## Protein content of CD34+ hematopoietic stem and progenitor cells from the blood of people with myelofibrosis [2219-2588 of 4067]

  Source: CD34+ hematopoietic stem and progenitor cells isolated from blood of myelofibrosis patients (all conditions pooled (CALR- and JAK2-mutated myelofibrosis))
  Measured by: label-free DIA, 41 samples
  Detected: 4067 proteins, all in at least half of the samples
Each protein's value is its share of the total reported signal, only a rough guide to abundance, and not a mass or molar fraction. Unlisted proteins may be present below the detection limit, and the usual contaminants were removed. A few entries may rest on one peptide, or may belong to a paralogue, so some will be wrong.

UBA3 (NEDD8-activating enzyme E1 catalytic subunit): 85 ppm; VBP1 (Prefoldin subunit 3): 85 ppm; FRG1 (Protein FRG1): 85 ppm; ISG15 (Ubiquitin-like protein ISG15): 85 ppm; NLN (Neurolysin, mitochondrial): 85 ppm; KRR1 (KRR1 small subunit processome component homolog): 85 ppm; CFAP20 (Cilia- and flagella-associated protein 20): 84 ppm; LST1 (Leukocyte-specific transcript 1 protein): 84 ppm; ABCA8 (ABC-type organic anion transporter ABCA8): 84 ppm; EML3 (Echinoderm microtubule-associated protein-like 3): 84 ppm; GNAI3 (Guanine nucleotide-binding protein G(i) subunit alpha-3): 84 ppm; MECR (Enoyl-[acyl-carrier-protein] reductase, mitochondrial): 84 ppm; FOXK1 (Forkhead box protein K1): 84 ppm; USP47 (Ubiquitin carboxyl-terminal hydrolase 47): 84 ppm; MIA3 (Transport and Golgi organization protein 1 homolog): 84 ppm; VPS4A (Vacuolar protein sorting-associated protein 4A): 84 ppm; MIOS (GATOR2 complex protein MIOS): 84 ppm.
SEC61G (Protein transport protein Sec61 subunit gamma): 84 ppm; INTS7 (Integrator complex subunit 7): 84 ppm; OSBPL8 (Oxysterol-binding protein-related protein 8): 84 ppm; MRI1 (Methylthioribose-1-phosphate isomerase): 84 ppm; TAX1BP3 (Tax1-binding protein 3): 84 ppm; CST7 (Cystatin-F): 84 ppm; ZNF326 (DBIRD complex subunit ZNF326): 84 ppm; F2 (Prothrombin): 84 ppm; NAAA (N-acylethanolamine-hydrolyzing acid amidase): 84 ppm; ALCAM (CD166 antigen): 84 ppm; SNX12 (Sorting nexin-12): 84 ppm; GLYR1 (Cytokine-like nuclear factor N-PAC): 84 ppm; TAPBP (Tapasin): 84 ppm; WDFY1 (WD repeat and FYVE domain-containing protein 1): 83 ppm; EIPR1 (EARP and GARP complex-interacting protein 1): 83 ppm; SEPTIN1 (Septin-1): 83 ppm; CD14 (Monocyte differentiation antigen CD14): 83 ppm.
AP2A2 (AP-2 complex subunit alpha-2): 83 ppm; WDR36 (WD repeat-containing protein 36): 83 ppm; MAIP1 (m-AAA protease-interacting protein 1, mitochondrial): 83 ppm; FHL3 (Four and a half LIM domains protein 3): 83 ppm; PRPS2 (Ribose-phosphate pyrophosphokinase 2): 83 ppm; LIMD1 (LIM domain-containing protein 1): 83 ppm; DMTN (Dematin): 83 ppm; STRN4 (Striatin-4): 83 ppm; F11R (Junctional adhesion molecule A): 83 ppm; COX6B1 (Cytochrome c oxidase subunit 6B1): 83 ppm; HPF1 (Histone PARylation factor 1): 83 ppm; TXNL4A (Thioredoxin-like protein 4A): 83 ppm; TAP2 (Antigen peptide transporter 2): 82 ppm; GCLC (Glutamate--cysteine ligase catalytic subunit): 82 ppm; IGHA1 (Immunoglobulin heavy constant alpha 1): 82 ppm; FXR1 (RNA-binding protein FXR1): 82 ppm; IWS1 (Protein IWS1 homolog): 82 ppm.
LRPAP1 (Alpha-2-macroglobulin receptor-associated protein): 82 ppm; ACY1 (Aminoacylase-1): 82 ppm; MT-ND2 (NADH-ubiquinone oxidoreductase chain 2): 82 ppm; HTATIP2 (Protein HTATIP2): 82 ppm; TRNT1 (CCA tRNA nucleotidyltransferase 1, mitochondrial): 82 ppm; RBM26 (RNA-binding protein 26): 82 ppm; PCBD1 (Pterin-4-alpha-carbinolamine dehydratase): 82 ppm; LAGE3 (EKC/KEOPS complex subunit LAGE3): 82 ppm; EVI2B (Protein EVI2B): 82 ppm; HDHD2 (Haloacid dehalogenase-like hydrolase domain-containing protein 2): 82 ppm; MIX23 (Protein MIX23): 82 ppm; TIA1 (Cytotoxic granule associated RNA binding protein TIA1): 82 ppm; NIFK (MKI67 FHA domain-interacting nucleolar phosphoprotein): 82 ppm; ACADSB (Short/branched chain specific acyl-CoA dehydrogenase, mitochondrial): 82 ppm; VPS16 (Vacuolar protein sorting-associated protein 16 homolog): 82 ppm; UBA5 (Ubiquitin-like modifier-activating enzyme 5): 82 ppm; MGAT2 (Alpha-1,6-mannosyl-glycoprotein 2-beta-N-acetylglucosaminyltransferase): 82 ppm.
BCL2L1 (Bcl-2-like protein 1): 82 ppm; RNF20 (E3 ubiquitin-protein ligase BRE1A): 82 ppm; RPLP1 (Large ribosomal subunit protein P1): 81 ppm; TIMM8A (Mitochondrial import inner membrane translocase subunit Tim8 A): 81 ppm; BAG6 (Large proline-rich protein BAG6): 81 ppm; MAP7 (Ensconsin): 81 ppm; ITGA6 (Integrin alpha-6): 81 ppm; WDR37 (WD repeat-containing protein 37): 81 ppm; NBN (Nibrin): 81 ppm; VIPAS39 (Spermatogenesis-defective protein 39 homolog): 81 ppm; RER1 (Protein RER1): 81 ppm; GTF3C5 (General transcription factor 3C polypeptide 5): 81 ppm; GIMAP4 (GTPase IMAP family member 4): 81 ppm; NRDC (Nardilysin): 81 ppm; NCBP2 (Nuclear cap-binding protein subunit 2): 81 ppm; DNAAF5 (Dynein axonemal assembly factor 5): 80 ppm; GMDS (GDP-mannose 4,6 dehydratase): 80 ppm.
PPP2R2A (Serine/threonine-protein phosphatase 2A 55 kDa regulatory subunit B alpha isoform): 80 ppm; TECTA (Alpha-tectorin): 80 ppm; AARSD1 (Alanyl-tRNA editing protein Aarsd1): 80 ppm; ME1 (NADP-dependent malic enzyme): 80 ppm; FUCA1 (Tissue alpha-L-fucosidase): 80 ppm; INF2 (Inverted formin-2): 80 ppm; CCDC134 (Coiled-coil domain-containing protein 134): 80 ppm; CHMP3 (Charged multivesicular body protein 3): 80 ppm; SIKE1 (Suppressor of IKBKE 1): 80 ppm; TMEM33 (Transmembrane protein 33): 80 ppm; ITGB1 (Integrin beta-1): 80 ppm; ISY1 (Pre-mRNA-splicing factor ISY1 homolog): 80 ppm; PREB (Guanine nucleotide-exchange factor SEC12): 80 ppm; RHOT1 (Mitochondrial Rho GTPase 1): 80 ppm; NUP58 (Nucleoporin p58/p45): 80 ppm; KSR1 (Kinase suppressor of Ras 1): 80 ppm; GNL1 (Guanine nucleotide-binding protein-like 1): 80 ppm.
CYFIP2 (Cytoplasmic FMR1-interacting protein 2): 80 ppm; SHMT1 (Serine hydroxymethyltransferase, cytosolic): 80 ppm; BNIP1 (Vesicle transport protein SEC20): 80 ppm; HDDC2 (5'-deoxynucleotidase HDDC2): 80 ppm; SH3GLB2 (Endophilin-B2): 79 ppm; LYAR (Cell growth-regulating nucleolar protein): 79 ppm; SLC1A5 (Neutral amino acid transporter B(0)): 79 ppm; CLPX (ATP-dependent clpX-like chaperone, mitochondrial): 79 ppm; MRPL40 (Large ribosomal subunit protein mL40): 79 ppm; LIMA1 (LIM domain and actin-binding protein 1): 79 ppm; NCK1 (SH2/SH3 adapter protein NCK1): 79 ppm; DNAJA4 (DnaJ homolog subfamily A member 4): 79 ppm; PCF11 (Pre-mRNA cleavage complex 2 protein Pcf11): 79 ppm; YTHDF2 (YTH domain-containing family protein 2): 79 ppm; SLC27A2 (Long-chain fatty acid transport protein 2): 79 ppm; MRPL27 (Large ribosomal subunit protein bL27m): 79 ppm; HLA-DPB1 (HLA class II histocompatibility antigen, DP beta 1 chain): 79 ppm.
SLTM (SAFB-like transcription modulator): 79 ppm; MRPS23 (Small ribosomal subunit protein mS23): 79 ppm; PSMF1 (Proteasome inhibitor PI31 subunit): 79 ppm; DNMT1 (DNA (cytosine-5)-methyltransferase 1): 79 ppm; RASSF2 (Ras association domain-containing protein 2): 79 ppm; LEO1 (RNA polymerase-associated protein LEO1): 79 ppm; CHID1 (Chitinase domain-containing protein 1): 79 ppm; PDK1 ([Pyruvate dehydrogenase (acetyl-transferring)] kinase isozyme 1, mitochondrial): 79 ppm; RP2 (Protein XRP2): 79 ppm; MTX1 (Metaxin-1): 79 ppm; AQR (RNA helicase aquarius): 79 ppm; PRKAA1 (5'-AMP-activated protein kinase catalytic subunit alpha-1): 78 ppm; GYG1 (Glycogenin-1): 78 ppm; UBASH3B (Ubiquitin-associated and SH3 domain-containing protein B): 78 ppm; HABP2 (Factor VII-activating protease): 78 ppm; WASHC4 (WASH complex subunit 4): 78 ppm; CHURC1 (Protein Churchill): 78 ppm.
CYB5A (Cytochrome b5): 78 ppm; MPC2 (Mitochondrial pyruvate carrier 2): 78 ppm; CASP8 (Caspase-8): 78 ppm; EIF4H (Eukaryotic translation initiation factor 4H): 78 ppm; CDC73 (Parafibromin): 78 ppm; RAP1GDS1 (Rap1 GTPase-GDP dissociation stimulator 1): 78 ppm; COX7B (Cytochrome c oxidase subunit 7B, mitochondrial): 78 ppm; SDR39U1 (Epimerase family protein SDR39U1): 78 ppm; DOK2 (Docking protein 2): 78 ppm; SEC63 (Translocation protein SEC63 homolog): 78 ppm; TRIM21 (E3 ubiquitin-protein ligase TRIM21): 78 ppm; NBEAL2 (Neurobeachin-like protein 2): 78 ppm; CNOT3 (CCR4-NOT transcription complex subunit 3): 77 ppm; RAB5B (Ras-related protein Rab-5B): 77 ppm; MT-ND1 (NADH-ubiquinone oxidoreductase chain 1): 77 ppm; ACSF2 (Medium-chain acyl-CoA ligase ACSF2, mitochondrial): 77 ppm; USP15 (Ubiquitin carboxyl-terminal hydrolase 15): 77 ppm.
ELOVL1 (Very long chain fatty acid elongase 1): 77 ppm; COQ8A (Atypical kinase COQ8A, mitochondrial): 77 ppm; RNF13 (E3 ubiquitin-protein ligase RNF13): 77 ppm; IAH1 (Isoamyl acetate-hydrolyzing esterase 1 homolog): 77 ppm; RWDD4 (RWD domain-containing protein 4): 77 ppm; OTUD4 (OTU domain-containing protein 4): 77 ppm; COQ5 (2-methoxy-6-polyprenyl-1,4-benzoquinol methylase, mitochondrial): 77 ppm; SELP (P-selectin): 77 ppm; HSD17B11 (Estradiol 17-beta-dehydrogenase 11): 76 ppm; AMPD3 (AMP deaminase 3): 76 ppm; SPNS1 (Protein spinster homolog 1): 76 ppm; HK2 (Hexokinase-2): 76 ppm; UBE2G2 (Ubiquitin-conjugating enzyme E2 G2): 76 ppm; ALG2 (Alpha-1,3/1,6-mannosyltransferase ALG2): 76 ppm; CEPT1 (Choline/ethanolaminephosphotransferase 1): 76 ppm; PTK2B (Protein-tyrosine kinase 2-beta): 76 ppm; SAP130 (Histone deacetylase complex subunit SAP130): 76 ppm.
DNAJC13 (DnaJ homolog subfamily C member 13): 76 ppm; PURB (Transcriptional regulator protein Pur-beta): 76 ppm; SH3BGRL2 (SH3 domain-binding glutamic acid-rich-like protein 2): 76 ppm; PDLIM7 (PDZ and LIM domain protein 7): 76 ppm; ATP6V1D (V-type proton ATPase subunit D): 76 ppm; TM9SF3 (Transmembrane 9 superfamily member 3): 76 ppm; NUP43 (Nucleoporin Nup43): 76 ppm; CEACAM6 (Cell adhesion molecule CEACAM6): 76 ppm; SRP19 (Signal recognition particle 19 kDa protein): 76 ppm; MPG (DNA-3-methyladenine glycosylase): 75 ppm; CUL4B (Cullin-4B): 75 ppm; HLA-DPA1 (HLA class II histocompatibility antigen, DP alpha 1 chain): 75 ppm; UBAC2 (Ubiquitin-associated domain-containing protein 2): 75 ppm; SLK (STE20-like serine/threonine-protein kinase): 75 ppm; RHEB (GTP-binding protein Rheb): 75 ppm; RAB21 (Ras-related protein Rab-21): 75 ppm; TNPO2 (Transportin-2): 75 ppm.
PPIG (Peptidyl-prolyl cis-trans isomerase G): 75 ppm; EDC3 (Enhancer of mRNA-decapping protein 3): 75 ppm; MRPS33 (Small ribosomal subunit protein mS33): 75 ppm; IKBKB (Inhibitor of nuclear factor kappa-B kinase subunit beta): 75 ppm; TEX264 (Testis-expressed protein 264): 75 ppm; NOL6 (Nucleolar protein 6): 75 ppm; PTGES2 (Prostaglandin E synthase 2): 75 ppm; RCOR1 (REST corepressor 1): 75 ppm; RPL24 (Large ribosomal subunit protein eL24): 75 ppm; AP3D1 (AP-3 complex subunit delta-1): 75 ppm; LCLAT1 (Lysocardiolipin acyltransferase 1): 75 ppm; MOB4 (MOB-like protein phocein): 75 ppm; NOC2L (Nucleolar complex protein 2 homolog): 75 ppm; FES (Tyrosine-protein kinase Fes/Fps): 74 ppm; LGALS9 (Galectin-9): 74 ppm; TOR4A (Torsin-4A): 74 ppm; MRPL2 (Large ribosomal subunit protein uL2m): 74 ppm.
AARS2 (Alanine--tRNA ligase, mitochondrial): 74 ppm; MX1 (Interferon-induced GTP-binding protein Mx1): 74 ppm; NAGA (Alpha-N-acetylgalactosaminidase): 74 ppm; CSTF1 (Cleavage stimulation factor subunit 1): 74 ppm; DHODH (Dihydroorotate dehydrogenase (quinone), mitochondrial): 74 ppm; P3H1 (Prolyl 3-hydroxylase 1): 74 ppm; NELFCD (Negative elongation factor C/D): 74 ppm; UBL4A (Ubiquitin-like protein 4A): 74 ppm; NT5C3A (Cytosolic 5'-nucleotidase 3A): 74 ppm; IDH3G (Isocitrate dehydrogenase [NAD] subunit gamma, mitochondrial): 74 ppm; SYNE3 (Nesprin-3): 74 ppm; C15orf40 (UPF0235 protein C15orf40): 74 ppm; GSTM3 (Glutathione S-transferase Mu 3): 74 ppm; DEGS1 (Sphingolipid delta(4)-desaturase DES1): 74 ppm; VPS13C (Intermembrane lipid transfer protein VPS13C): 74 ppm; ARL6IP4 (ADP-ribosylation factor-like protein 6-interacting protein 4): 74 ppm; LARP7 (La-related protein 7): 73 ppm.
PLRG1 (Pleiotropic regulator 1): 73 ppm; DHCR7 (7-dehydrocholesterol reductase): 73 ppm; TERF2 (Telomeric repeat-binding factor 2): 73 ppm; SCLY (Selenocysteine lyase): 73 ppm; GRWD1 (Glutamate-rich WD repeat-containing protein 1): 73 ppm; CYBC1 (Cytochrome b-245 chaperone 1): 73 ppm; NDUFAF2 (NADH dehydrogenase [ubiquinone] 1 alpha subcomplex assembly factor 2): 73 ppm; CST3 (Cystatin-C): 73 ppm; LGALS3 (Galectin-3): 73 ppm; TPMT (Thiopurine S-methyltransferase): 73 ppm; SLC30A9 (Proton-coupled zinc antiporter SLC30A9, mitochondrial): 73 ppm; EFNB1 (Ephrin-B1): 73 ppm; EIF4G2 (Eukaryotic translation initiation factor 4 gamma 2): 73 ppm; THOP1 (Thimet oligopeptidase): 73 ppm; TEX10 (Testis-expressed protein 10): 73 ppm; DOCK10 (Dedicator of cytokinesis protein 10): 73 ppm; WDR43 (WD repeat-containing protein 43): 72 ppm.
BSPRY (B box and SPRY domain-containing protein): 72 ppm; LACTB (Serine beta-lactamase-like protein LACTB, mitochondrial): 72 ppm; CNIH4 (Protein cornichon homolog 4): 72 ppm; SIGIRR (Single Ig IL-1-related receptor): 72 ppm; GTF3C3 (General transcription factor 3C polypeptide 3): 72 ppm; RPL32 (Large ribosomal subunit protein eL32): 72 ppm; JAG2 (Protein jagged-2): 72 ppm; STXBP3 (Syntaxin-binding protein 3): 72 ppm; DYNC1LI2 (Cytoplasmic dynein 1 light intermediate chain 2): 72 ppm; SPTB (Spectrin beta chain, erythrocytic): 72 ppm; SLMAP (Sarcolemmal membrane-associated protein): 72 ppm; EXOSC10 (Exosome complex component 10): 72 ppm; RRM1 (Ribonucleoside-diphosphate reductase large subunit): 72 ppm; TOLLIP (Toll-interacting protein): 72 ppm; MRPS27 (Small ribosomal subunit protein mS27): 72 ppm; GNG7 (Guanine nucleotide-binding protein G(I)/G(S)/G(O) subunit gamma-7): 72 ppm; PKN1 (Serine/threonine-protein kinase N1): 72 ppm.
ITGAL (Integrin alpha-L): 72 ppm; SLC39A11 (Zinc transporter ZIP11): 72 ppm; ACSL3 (Fatty acid CoA ligase Acsl3): 72 ppm; ARSA (Arylsulfatase A): 72 ppm; TCEAL5 (Transcription elongation factor A protein-like 5): 72 ppm; RAB5A (Ras-related protein Rab-5A): 72 ppm; NADK2 (NAD kinase 2, mitochondrial): 72 ppm; CHMP1B (Charged multivesicular body protein 1b): 72 ppm; MRPL34 (Large ribosomal subunit protein bL34m): 72 ppm; CPSF3 (Cleavage and polyadenylation specificity factor subunit 3): 71 ppm; MANF (Mesencephalic astrocyte-derived neurotrophic factor): 71 ppm; BABAM1 (BRISC and BRCA1-A complex member 1): 71 ppm; TRAF3IP3 (TRAF3-interacting JNK-activating modulator): 71 ppm; MAPK9 (Mitogen-activated protein kinase 9): 71 ppm; SEC23B (Protein transport protein Sec23B): 71 ppm; GMFB (Glia maturation factor beta): 71 ppm; NDC1 (Nucleoporin NDC1): 71 ppm.
ATXN3 (Ataxin-3): 71 ppm; PRRC2C (Protein PRRC2C): 71 ppm; LIMS1 (LIM and senescent cell antigen-like-containing domain protein 1): 71 ppm; DRG2 (Developmentally-regulated GTP-binding protein 2): 71 ppm; ACAP1 (Arf-GAP with coiled-coil, ANK repeat and PH domain-containing protein 1): 71 ppm; NOL11 (Nucleolar protein 11): 71 ppm; CNOT1 (CCR4-NOT transcription complex subunit 1): 71 ppm; TSTD1 (Thiosulfate:glutathione sulfurtransferase): 71 ppm; PEA15 (Astrocytic phosphoprotein PEA-15): 71 ppm; MAPKAPK3 (MAP kinase-activated protein kinase 3): 71 ppm; BOP1 (Ribosome biogenesis protein BOP1): 71 ppm; LRCH4 (Leucine-rich repeat and calponin homology domain-containing protein 4): 71 ppm; ITPA (Inosine triphosphate pyrophosphatase): 71 ppm; RPS6KA3 (Ribosomal protein S6 kinase alpha-3): 71 ppm; ARL3 (ADP-ribosylation factor-like protein 3): 70 ppm; CCNK (Cyclin-K): 70 ppm; RAE1 (mRNA export factor RAE1): 70 ppm.
USE1 (Vesicle transport protein USE1): 70 ppm; CLEC12A (C-type lectin domain family 12 member A): 70 ppm; SRRM1 (Serine/arginine repetitive matrix protein 1): 70 ppm; VPS36 (Vacuolar protein-sorting-associated protein 36): 70 ppm; LGALS3BP (Galectin-3-binding protein): 70 ppm; CAAP1 (Caspase activity and apoptosis inhibitor 1): 70 ppm; NDRG1 (Protein NDRG1): 70 ppm; PPP3CB (Serine/threonine-protein phosphatase 2B catalytic subunit beta isoform): 70 ppm; EMG1 (Ribosomal RNA small subunit methyltransferase NEP1): 70 ppm; RFLNB (Refilin-B): 70 ppm; MT-ATP6 (ATP synthase F(0) complex subunit a): 70 ppm; C4BPB (C4b-binding protein beta chain): 70 ppm; TMEM40 (Transmembrane protein 40): 70 ppm; BST2 (Bone marrow stromal antigen 2): 70 ppm; ISCA1 (Iron-sulfur cluster assembly 1 homolog, mitochondrial): 70 ppm; DDX41 (Probable ATP-dependent RNA helicase DDX41): 70 ppm; APP (Amyloid-beta precursor protein): 70 ppm.
MRPL45 (Large ribosomal subunit protein mL45): 70 ppm; TFCP2 (Alpha-globin transcription factor CP2): 70 ppm; TP53RK (EKC/KEOPS complex subunit TP53RK): 70 ppm; PDLIM2 (PDZ and LIM domain protein 2): 70 ppm; MACF1: 69 ppm; UBE2V2 (Ubiquitin-conjugating enzyme E2 variant 2): 69 ppm; LHPP (Phospholysine phosphohistidine inorganic pyrophosphate phosphatase): 69 ppm; ARHGEF7 (Rho guanine nucleotide exchange factor 7): 69 ppm; TAB1 (TGF-beta-activated kinase 1 and MAP3K7-binding protein 1): 69 ppm; CUTC (Copper homeostasis protein cutC homolog): 69 ppm; ARHGAP15 (Rho GTPase-activating protein 15): 69 ppm; PDCD6 (Programmed cell death protein 6): 69 ppm; PRKAR2B (cAMP-dependent protein kinase type II-beta regulatory subunit): 69 ppm; COMMD3 (COMM domain-containing protein 3): 69 ppm; ZNF830 (Zinc finger protein 830): 69 ppm; COMMD2 (COMM domain-containing protein 2): 69 ppm; APOBEC3C (DNA dC->dU-editing enzyme APOBEC-3C): 69 ppm.
PLAA (Phospholipase A-2-activating protein): 69 ppm; SLC25A13 (Electrogenic aspartate/glutamate antiporter SLC25A13, mitochondrial): 69 ppm; PSME3IP1 (PSME3-interacting protein): 69 ppm; PITPNA (Phosphatidylinositol transfer protein alpha isoform): 69 ppm; AHCTF1 (Protein ELYS): 69 ppm; HDAC1 (Histone deacetylase 1): 68 ppm; AASDHPPT (L-aminoadipate-semialdehyde dehydrogenase-phosphopantetheinyl transferase): 68 ppm; HSPB11: 68 ppm; ADGRE2 (Adhesion G protein-coupled receptor E2): 68 ppm; LYRM7 (Complex III assembly factor LYRM7): 68 ppm; ARHGAP9 (Rho GTPase-activating protein 9): 68 ppm; GNG5 (Guanine nucleotide-binding protein G(I)/G(S)/G(O) subunit gamma-5): 68 ppm; BLOC1S1 (Biogenesis of lysosome-related organelles complex 1 subunit 1): 68 ppm; MYL6B (Myosin light chain 6B): 68 ppm; BRI3BP (BRI3-binding protein): 68 ppm; OXSM (3-oxoacyl-[acyl-carrier-protein] synthase, mitochondrial): 68 ppm; SMAD2 (Mothers against decapentaplegic homolog 2): 68 ppm.
ACSL1 (Long-chain-fatty-acid--CoA ligase 1): 68 ppm; RSRC2 (Arginine/serine-rich coiled-coil protein 2): 67 ppm; MSRA (Mitochondrial peptide methionine sulfoxide reductase): 67 ppm; CTCF (Transcriptional repressor CTCF): 67 ppm; COPS5 (COP9 signalosome complex subunit 5): 67 ppm; ABCD4 (Lysosomal cobalamin transporter ABCD4): 67 ppm; DHRS1 (Dehydrogenase/reductase SDR family member 1): 67 ppm; PLA2G4A (Cytosolic phospholipase A2): 67 ppm; RUNX1 (Runt-related transcription factor 1): 67 ppm; GIT2 (ARF GTPase-activating protein GIT2): 67 ppm; IRAK4 (Interleukin-1 receptor-associated kinase 4): 67 ppm; NHLRC2 (NHL repeat-containing protein 2): 67 ppm; VMP1 (Vacuole membrane protein 1): 67 ppm; MRPL37 (Large ribosomal subunit protein mL37): 67 ppm; RAB34: 67 ppm; FAM98A (Protein FAM98A): 67 ppm; TCIRG1 (V-type proton ATPase 116 kDa subunit a 3): 67 ppm.
DDRGK1 (DDRGK domain-containing protein 1): 67 ppm; NUDCD2 (NudC domain-containing protein 2): 67 ppm; AGPAT5 (1-acyl-sn-glycerol-3-phosphate acyltransferase epsilon): 67 ppm; GIMAP7 (GTPase IMAP family member 7): 67 ppm; CD84 (SLAM family member 5): 67 ppm; CTBS (Di-N-acetylchitobiase): 67 ppm; LNPK (Endoplasmic reticulum junction formation protein lunapark): 67 ppm; PHACTR2 (Phosphatase and actin regulator 2): 67 ppm; APOL2 (Apolipoprotein L2): 67 ppm; EXOSC7 (Exosome complex component RRP42): 67 ppm; DGKZ (Diacylglycerol kinase zeta): 67 ppm; CTPS1 (CTP synthase 1): 66 ppm; CYP20A1 (Cytochrome P450 20A1): 66 ppm.